RCG20339, isoform CRA_b (Tstd1) in Rattus norvegicus

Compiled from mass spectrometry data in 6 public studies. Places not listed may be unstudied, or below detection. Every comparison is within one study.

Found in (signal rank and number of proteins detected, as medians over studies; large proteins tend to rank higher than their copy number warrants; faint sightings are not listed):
• colon: no. 1300 of 1800 (1 study)
• liver: no. 2400 of 4100 (3 studies, 2300 to 2900)
• neurointermediate lobe of pituitary: no. 5000 of 7800 (1 study)

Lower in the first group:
• bile acid diet (1% w/w, 10 days) vs control diet, in colonic epithelial cells isolated from male Wistar Munich rats: 1.4× (n=5)